Glucosinolate hydrolysis products in kohlrabi (Brassica oleracea var. gongylodes) stem

The short stem below the bulb was harvested from mature kohlrabi plants, freeze-dried and finely ground. The tissue was then wetted so that its endogenous myrosinase hydrolysed its glucosinolates. The resulting isothiocyanates and nitriles were measured by GC-MS.

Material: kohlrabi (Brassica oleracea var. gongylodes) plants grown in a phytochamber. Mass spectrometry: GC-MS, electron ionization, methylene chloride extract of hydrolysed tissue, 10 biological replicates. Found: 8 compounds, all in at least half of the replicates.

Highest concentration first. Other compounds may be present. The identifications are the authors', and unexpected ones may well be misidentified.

| molecule | detected in |
| --- | --- |
| Erucin | 10/10 |
| Iberverin | 10/10 |
| Sulforaphane | 10/10 |
| Iberin | 10/10 |
| Phenethyl isothiocyanate | 10/10 |
| 4-(Methylthio)butanenitrile | 9/10 |
| 3-Phenylpropionitrile | 10/10 |
| Indole-3-acetonitrile | 5/10 |

Isothiocyanates predominate here. Erucin and iberverin, from the methylthio glucosinolates, lead, and sulforaphane, iberin and phenethyl isothiocyanate follow. Nitriles are minor, which fits low specifier activity relative to myrosinase in this tissue.